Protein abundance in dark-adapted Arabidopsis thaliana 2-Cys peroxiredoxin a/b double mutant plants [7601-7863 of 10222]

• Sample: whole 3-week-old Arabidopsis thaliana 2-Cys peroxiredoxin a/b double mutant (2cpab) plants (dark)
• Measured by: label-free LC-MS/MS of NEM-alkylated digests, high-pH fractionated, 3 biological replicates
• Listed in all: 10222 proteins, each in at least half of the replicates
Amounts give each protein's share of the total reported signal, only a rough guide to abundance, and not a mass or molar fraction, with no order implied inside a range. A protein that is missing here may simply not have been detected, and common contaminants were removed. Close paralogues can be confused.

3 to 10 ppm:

| Gene | Name |
| --- | --- |
| 3BETAHSD/D1 | 3beta-hydroxysteroid-dehydrogenase/decarboxylase isoform 1 |
| 3XHMG-BOX2 | HMG (High mobility group) box protein |
| ABF4 | ABRE binding factor 4 |
| AHL15 | AT-hook motif nuclear-localized protein 15 |
| AHL9 | AT-hook motif nuclear-localized protein 9 |
| AMT2 | Ammonium transporter 2 |
| APC3 | Calcium-dependent mitochondrial ATP-magnesium/phosphate carrier protein 3 |
| APL3 | Glucose-1-phosphate adenylyltransferase large subunit 3, chloroplastic |
| APUM4 | Pumilio homolog 4 |
| ASHR2 | Histone-lysine N-methyltransferase ASHR2 |
| ASK10 | Shaggy-related protein kinase kappa |
| At1g01930/F22M8_5 | F22M8.6 protein |
| At1g06720 | P-loop containing nucleoside triphosphate hydrolases superfamily protein |
| At1g09800 | tRNA pseudouridine synthase |
| At1g12380 | DUF659 domain-containing protein |
| At1g13340 | Regulator of Vps4 activity in the MVB pathway protein |
| At1g16480 | Tetratricopeptide repeat (TPR)-like superfamily protein |
| At1g18680/F6A14_21 | F6A14.21 protein |
| AT1G34380 | 5'-3' exonuclease family protein |
| At1g45110 | At1g45110 |
| At1g51890 | Leucine-rich repeat protein kinase family protein |
| At1g52320 | BZIP protein, putative |
| At1g53460 | At1g53460/T3F20_21 |
| At1g53710 | Calcineurin-like metallo-phosphoesterase superfamily protein |
| At1g55160 | WAS/WASL-interacting family protein |
| At1g60590 | Pectin lyase-like superfamily protein |
| At1g62886 | General transcription and DNA repair factor IIH subunit TFB5 |
| AT1G64320 | Myosin heavy chain-like protein |
| At1g67410 | At1g67410 |
| At1g71080 | At1g71080/F23N20_7 |
| At1g72340 | eIF-2B GDP-GTP exchange factor subunit alpha |
| At1g73170 | P-loop containing nucleoside triphosphate hydrolases superfamily protein |
| At1g76460 | RNA-binding (RRM/RBD/RNP motifs) family protein |
| At1g76720 | Eukaryotic translation initiation factor 5B |
| At1g80640 | Probable receptor-like protein kinase At1g80640 |
| At2g04300 | Putative leucine-rich repeat receptor-like serine/threonine-protein kinase At2g04300 |
| At2g04340 | At2g04340 |
| At2g14045 | At2g14045 |
| At2g17670 | Pentatricopeptide repeat-containing protein At2g17670 |
| At2g19710 | Regulator of Vps4 activity in the MVB pathway protein |
| At2g20010 | Gls protein (DUF810) |
| At2g25910 | 3'-5' exonuclease domain-containing protein / K homology domain-containing protein / KH domain-containing protein |
| AT2G32840 | Proline-rich family protein |
| At2g35605/T20F21.29 | Expressed protein |
| At2g38840 | Guanylate-binding family protein |
| At2g40980 | Protein kinase superfamily protein |
| AT2G45010 | PLAC8 family protein |
| At2g45260 | Myosin-4 protein (DUF641) |
| At3g03770 | Probable inactive leucine-rich repeat receptor-like protein kinase At3g03770 |
| At3g07195 | RPM1-interacting protein 4 (RIN4) family protein |
| At3g14220 | GDSL esterase/lipase At3g14220 |
| At3g16565 | Threonyl and alanyl tRNA synthetase second additional domain-containing protein |
| At3g20650 | mRNA cap guanine-N7 methyltransferase |
| At3g21810 | Zinc finger CCCH domain-containing protein 40 |
| AT3G22220 | HAT transposon superfamily |
| At3g23530 | AT3g23510/MEE5_5 |
| At3g25840 | non-specific serine/threonine protein kinase |
| At3g26460 | Major latex protein-like |
| At3g26730 | Putative RING zinc finger protein |
| At3g47490 | HNH endonuclease |
| At3g49725 | GTP-binding protein At3g49725, chloroplastic |
| AT3G52610 | GATA zinc finger protein |
| At3g53630 | FK506-binding protein 5-like |
| At3g60590 | Cytochrome P450 family protein |
| At4g09520 | Cofactor-independent phosphoglycerate mutase |
| At4g10430 | TMPIT-like protein |
| At4g10890 | DDE family endonuclease |
| At4g18253 | Receptor Serine/Threonine kinase-like protein |
| At4g18905 | AT4g18900/F13C5_70 |
| At4g19510 | ADP-ribosyl cyclase/cyclic ADP-ribose hydrolase |
| At4g20160 | Golgin family A protein |
| At4g20930 | Probable 3-hydroxyisobutyrate dehydrogenase, mitochondrial |
| At4g23860 | PHD finger protein-like protein |
| At4g25770 | Alpha/beta-Hydrolases superfamily protein |
| At4g26160 | Thioredoxin-like 2-1, chloroplastic |
| At4g28990 | RNA-binding protein-like protein |
| At4g29420 | F-box/LRR-repeat protein At4g29420 |
| At4g33400 | Dem-like protein |
| At4g35240 | DNA-directed RNA polymerase subunit beta, putative (DUF630 and DUF632) |
| At5g15690 | Zinc ion binding protein |
| At5g17570 | TatD related DNase |
| At5g18800 | NADH dehydrogenase [ubiquinone] 1 alpha subcomplex subunit 8-B |
| At5g20220 | Zinc knuckle (CCHC-type) family protein |
| At5g20655 | 24 kDa vacuolar protein-like |
| At5g24340 | 3'-5' exonuclease domain-containing protein |
| At5g27290 | At5g27290 |
| At5g27970 | ARM repeat superfamily protein |
| At5g27990 | At5g27990 |
| AT5G30495 | Fcf2 pre-rRNA processing protein |
| At5g32590 | Myosin heavy chain-like protein |
| At5g33370 | GDSL esterase/lipase At5g33370 |
| At5g45590/K2N11_6 | Ribosomal protein L35 |
| At5g46620 | At5g46620 |
| At5g49840 | ATP-dependent Clp protease |
| AT5G58020 | Replication termination factor 2 |
| At5g66631 | Pentatricopeptide repeat-containing protein At5g66631 |
| ATIMP1A | Peptidase S24/S26A/S26B/S26C family protein |
| ATORM2 | ORMDL family protein |
| AXL | AXR1-like protein |
| BAM9 | Inactive beta-amylase 9 |
| BGLU33 | Beta-glucosidase 33 |
| BGLU47 | Beta-glucosidase 47 |
| BHLH80 | Transcription factor bHLH80 |
| BLH2 | BEL1-like homeodomain protein 2 |
| BRIZ2 | Zinc finger (C3HC4-type RING finger) family protein |
| BSK6 | Serine/threonine-protein kinase BSK6 |
| BZIP25 | Basic leucine zipper 25 |
| CCMH | Cytochrome c-type biogenesis CcmH-like mitochondrial protein |
| CER3 | Very-long-chain aldehyde decarbonylase CER3 |
| CKI1 | Histidine kinase CKI1 |
| CKL5 | Casein kinase 1-like protein 5 |
| CLC-D | Chloride channel protein |
| CLPX3 | CLP protease regulatory subunit CLPX3, mitochondrial |
| CMPG1 | RING-type E3 ubiquitin transferase |
| CMT3 | DNA (cytosine-5)-methyltransferase CMT3 |
| COI1 | Coronatine-insensitive protein 1 |
| CPK10 | Calcium-dependent protein kinase 10 |
| CSLG3 | Cellulose synthase-like protein G3 |
| CYP40 | Peptidyl-prolyl cis-trans isomerase CYP40 |
| CYP71A12 | Cytochrome P450 71A12 |
| CYP72A9 | Cytochrome P450, family 72, subfamily A, polypeptide 9 |
| CYP75B1 | Flavonoid 3'-monooxygenase |
| DCP2 | mRNA-decapping enzyme subunit 2 |
| DEGP10 | Protease Do-like 10, mitochondrial |
| DER1 | Derlin-1 |
| DL4480C | Disease resistance protein (TIR-NBS-LRR class) family |
| DL4720W | At4g17370 |
| DXO1 | Decapping nuclease |
| EDA7 | AT3g56990/F24I3_70 |
| EDR1 | Protein kinase superfamily protein |
| emb1427 | Gamma-tubulin complex component |
| ENODL13 | Early nodulin-like protein 13 |
| EOL1 | Protein ENHANCER OF LHP1 1 |
| ETFQO | Electron transfer flavoprotein-ubiquinone oxidoreductase, mitochondrial |
| EXLB1 | Expansin-like B1 |
| EXO70D3 | Exocyst subunit Exo70 family protein |
| EXPRS | S-adenosyl-L-methionine-dependent methyltransferases superfamily protein |
| F13G24.180 | Dentin sialophosphoprotein-like protein |
| F17F16.6 | F17F16.6 protein |
| F24I3.80 | At3g57000 |
| F28O9.170 | Threonine-tRNA ligase 2 |
| FAH2 | Dihydroceramide fatty acyl 2-hydroxylase FAH2 |
| FD3 | Ferredoxin-3, chloroplastic |
| FTA | Protein farnesyltransferase/geranylgeranyltransferase type-1 subunit alpha |
| GCP2 | Probable tRNA N6-adenosine threonylcarbamoyltransferase |
| GH3.17 | Indole-3-acetic acid-amido synthetase GH3.17 |
| GLCAK2 | Probable glucuronokinase 2 |
| GLE1 | mRNA export factor GLE1 |
| GPT2 | At3g53320 |
| GRXS2 | Monothiol glutaredoxin-S2 |
| GSTU21 | Glutathione S-transferase U21 |
| HAB2 | Protein phosphatase 2C 7 |
| HSFA1B | Heat stress transcription factor A-1b |
| HSFA1D | Heat shock transcription factor A1D |
| IRX14 | Beta-1,4-xylosyltransferase IRX14 |
| JAL23 | Jacalin-related lectin 23 |
| JMJ14 | Lysine-specific demethylase JMJ14 |
| JMJ21 | Lysine-specific demethylase JMJ21 |
| KCS4 | 3-ketoacyl-CoA synthase 4 |
| KIN10B | Kinesin-like protein KIN-10B |
| KIN4A | Kinesin-like protein KIN-4A |
| KNAT2 | Homeobox knotted-like protein |
| KOC1 | Protein KINASE OF THE OUTER CHLOROPLAST MEMBRANE 1 |
| LAF3 | Protein LONG AFTER FAR-RED 3 |
| LAP3 | Leucine aminopeptidase 3, chloroplastic |
| LNK3 | Protein LNK3 |
| LOX4 | Lipoxygenase 4, chloroplastic |
| LST8-2 | Non-functional target of rapamycin complex subunit LST8-2 |
| LUH | Transcriptional corepressor LEUNIG_HOMOLOG |
| MAA3 | Probable helicase MAGATAMA 3 |
| MAC12.6 | Protein TSSC4 |
| MAD2 | DNA-binding HORMA family protein |
| matK | Maturase K |
| MBD4 | Methyl-CpG-binding domain-containing protein 4 |
| MCM3 | DNA replication licensing factor MCM3 |
| MDN1 | Midasin |
| MED22A | Mediator of RNA polymerase II transcription subunit 22a |
| MED25 | Mediator of RNA polymerase II transcription subunit 25 |
| MEE18 | Maternal effect embryo arrest 18 |
| MNL12.5 | EEIG1/EHBP1 protein amino-terminal domain protein |
| MQK4.30 | Voltage-dependent L-type calcium channel subunit |
| MQM1.14 | At5g23590 |
| MSL8 | Mechanosensitive ion channel protein 8 |
| MTA | N(6)-adenosine-methyltransferase MT-A70-like |
| MTERF13 | At1g61990/F8K4_18 |
| MUD21.5 | Ran-binding protein in the microtubule-organising centre protein |
| MWD22.12 | AT5G51180 protein |
| MXC20.17 | DUF295 domain-containing protein |
| MXM12.3 | Gb|AAF67766.1 |
| MYOB7 | Myosin-binding protein 7 |
| MZA15.20 | At5g46780 |
| NIT2 | Nitrilase 2 |
| NMAT1 | Nuclear intron maturase 1, mitochondrial |
| NPF2.10 | Protein NRT1/ PTR FAMILY 2.10 |
| NRPD4 | DNA-directed RNA polymerases IV and V subunit 4 |
| NUP43 | Nuclear pore complex protein NUP43 |
| OFP2 | Transcription repressor OFP2 |
| OFUT36 | O-fucosyltransferase 36 |
| PAT08 | Protein S-acyltransferase 8 |
| PDLP2 | Plasmodesmata-located protein 2 |
| PDPK2 | 3-phosphoinositide-dependent protein kinase 2 |
| PER25 | Peroxidase 25 |
| PFK6 | ATP-dependent 6-phosphofructokinase 6 |
| PHOX4 | Protein PHOX4 |
| PHT4 | Phosphate transporter 43 |
| PHYL2.1 | Phytolongin Phyl2.1 |
| PIMT2 | Protein-L-isoaspartate O-methyltransferase |
| PLP3A | Thioredoxin domain-containing protein PLP3A |
| PME17 | Probable pectinesterase/pectinesterase inhibitor 17 |
| PMR6 | Probable pectate lyase 13 |
| PMSR1 | peptide-methionine (S)-S-oxide reductase |
| POLA3 | DNA primase |
| PP2A5 | Serine/threonine-protein phosphatase PP2A-5 catalytic subunit |
| PPCS1 | Phosphopantothenate--cysteine ligase 1 |
| PRA1E | PRA1 family protein E |
| PUB58 | Putative U-box domain-containing protein 58 |
| RCF3 | RNA-binding KH domain-containing protein RCF3 |
| REM4.2 | Remorin 4.2 |
| RH57 | DEAD-box ATP-dependent RNA helicase 57 |
| RLP42 | Receptor-like protein 42 |
| RLP49 | Receptor-like protein 49 |
| RLT1 | Homeobox-DDT domain protein RLT1 |
| RPAC43 | DNA-directed RNA polymerases I and III subunit RPAC1 |
| RPK2 | Receptor-like protein kinase 2 |
| RPP8L2 | Probable disease resistance RPP8-like protein 2 |
| RPT5B | 26S proteasome regulatory subunit 6A homolog B |
| RUS2 | Protein root UVB sensitive 2, chloroplastic |
| SAT2 | Serine acetyltransferase 2 |
| SBT2.5 | Subtilisin-like protease SBT2.5 |
| SDE3 | P-loop containing nucleoside triphosphate hydrolases superfamily protein |
| SEC15A | Exocyst complex component SEC15A |
| SIGF | RNA polymerase sigma factor sigF, chloroplastic |
| SIZ1 | E3 SUMO-protein ligase SIZ1 |
| SKIP28 | F-box protein SKIP28 |
| SMXL2 | Protein SMAX1-LIKE 2 |
| SNS1 | Chromatin modification-like protein |
| SOT4 | Cytosolic sulfotransferase 4 |
| STY46 | Serine/threonine-protein kinase STY46 |
| SWEET11 | Bidirectional sugar transporter SWEET11 |
| SYP23 | Syntaxin-23 |
| SYP81 | Syntaxin-81 |
| TADA | tRNA(adenine(34)) deaminase, chloroplastic |
| TAT3 | Probable aminotransferase TAT3 |
| TFB1-1 | General transcription and DNA repair factor IIH subunit TFB1-1 |
| TGA2 | Transcription factor TGA2 |
| THIM | Hydroxyethylthiazole kinase |
| TKL-2 | Transketolase-2, chloroplastic |
| TPR1 | Topless-related protein 1 |
| TPS1 | Alpha,alpha-trehalose-phosphate synthase [UDP-forming] 1 |
| TPS9 | Probable alpha,alpha-trehalose-phosphate synthase [UDP-forming] 9 |
| UBC5 | Ubiquitin-conjugating enzyme E2 5 |
| UGE4 | UDP-glucose 4-epimerase 4 |
| UGT92A1 | UDP-glycosyltransferase 92A1 |
| UKL3 | Uridine kinase |
| VIII-A | Myosin-3 |
| VIIIB | P-loop containing nucleoside triphosphate hydrolases superfamily protein |
| VPS45 | Vacuolar protein sorting-associated protein 45 homolog |
| WAKL9 | Wall-associated receptor kinase-like 9 |
| WDR55 | WD repeat-containing protein 55 |
| WRKY18 | WRKY transcription factor 18 |
| YAK1 | YAK1-like protein 1 |
| ZHD8 | Zinc-finger homeodomain protein 8 |
| ZYP1A | Myosin heavy chain-related protein |